MTMR11 – Myotubularin-related protein 11 in Homo sapiens [A4FU01]

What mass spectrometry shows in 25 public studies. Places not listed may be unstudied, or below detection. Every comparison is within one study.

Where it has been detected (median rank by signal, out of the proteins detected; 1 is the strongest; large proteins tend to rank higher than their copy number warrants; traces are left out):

- SK-MEL-2 cells | rank 990 of 6600 (1 study)
- colon goblet cells | rank 1100 of 6800 (1 study)
- skin tumor | rank 1300 of 6500 (1 study)
- transplanted colon organoids | rank 1500 of 6700 (1 study)
- SK-MEL-147 cells | rank 1600 of 8000 (1 study)
- induced hepatocytes | rank 1500 of 5900 (1 study)
- NCI-H2030 cells | rank 1600 of 6200 (1 study)
- LPS141 cells | rank 1900 of 8200 (1 study)
- colon organoids | rank 1900 of 7400 (1 study)
- A431 cells | rank 2000 of 7900 (1 study)
- exocrine pancreas parenchyma | rank 1900 of 5900 (1 study)
- intestine | rank 1400 of 2600 (1 study)
- PC-3 cells | rank 2300 of 6600 (2 studies, 2200 to 2400)
- LP-1 cells | rank 2700 of 8100 (1 study)
- BLM cells | rank 2700 of 7700 (1 study)
- intestinal organoid monolayers (Homo sapiens with microbial community) | rank 2600 of 6300 (1 study)
- iPSC-derived astrocytes | rank 2800 of 6900 (2 studies, 2200 to 3400)
- metastatic pancreatic ductal adenocarcinoma tumor | rank 2800 of 7000 (1 study)
- OPM-2 cells | rank 3100 of 8100 (1 study)
- liver metastasis | rank 3300 of 7000 (1 study)
- colorectal tumor | rank 4100 of 10000 (1 study)
- jejunal mucosa | rank 3300 of 6400 (1 study)
- pancreatic stroma | rank 3200 of 5300 (1 study)
- kidney tubulointerstitium | rank 3700 of 6800 (1 study)
- MDA-MB-468 cells | rank 4800 of 11000 (1 study)
- NCI-H1975 cells | rank 4300 of 7900 (1 study)
- articular chondrocytes | rank 4300 of 7200 (1 study)
- jejunal enterocytes | rank 4100 of 6200 (1 study)
- choroid plexus organoids | rank 4300 of 6300 (1 study)
- LS180 cells | rank 5800 of 11000 (1 study)
- HCT116 cells | rank 6800 of 11000 (1 study)

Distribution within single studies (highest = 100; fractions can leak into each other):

- SK-MEL-2 cells 100, K562 cells 99, SK-MEL-147 cells 93, BLM cells 87, down to Jurkat cells 15

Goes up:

- basal-out suspension culture vs Matrigel culture, both in differentiation medium for 6 days — human jejunal enteroids derived from adult stem cells — 14-fold (n=4)
- apical-out suspension culture vs Matrigel culture, both in differentiation medium for 6 days — human jejunal enteroids derived from adult stem cells — 8.7-fold (n=4)
- day 3 vs day 0 of neuronal induction, 2D culture — human ReNcell neural stem cells differentiated into neurons — 2.5-fold (n=2)
- day 8 vs day 0 of neuronal induction, 2D culture — human ReNcell neural stem cells differentiated into neurons — 4.3-fold (n=2)
- day 18 vs day 0 of neuronal induction, 2D culture — human ReNcell neural stem cells differentiated into neurons — 3.5-fold (n=2)
- day 8 vs day 0 of neuronal induction, 3D culture — human ReNcell neural stem cells differentiated into neurons — 2-fold (n=2)
- day 18 vs day 0 of neuronal induction, 3D culture — human ReNcell neural stem cells differentiated into neurons — 2-fold (n=2)
- hypoxia vs normoxia, both at pH 6.4 — human SW1222 colorectal cancer cells — 2.6-fold (n=3)
- acidic pH 6.4 vs pH 7.4, both in hypoxia — human SW1222 colorectal cancer cells — 2.3-fold (n=3)

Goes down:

- Ngn2-induced neurons (18 days) vs hiPSCs — human hiPSC-derived Ngn2-induced neurons vs human hiPSCs — 3.4-fold (n=2)
- Crohn's disease vs healthy control — intestinal biopsies (ileum or colon) from newly diagnosed, treatment-naive patients and healthy controls — 2.3-fold (n=67)
- LNCaP prostate cancer cells vs benign RWPE-1 cells, both in MEM — human LNCaP prostate cancer cells vs human RWPE-1 benign prostate epithelial cells — 1.8-fold (n=3)
- squamous cell carcinoma vs adenocarcinoma — early-stage non-small cell lung cancer tumours — 1.3-fold (n=32)
- IFN-γ (48 h) vs no IFN-γ, both with PTP4A1 siRNA — human NCI-H1944 lung adenocarcinoma cells — 1.3-fold (n=3)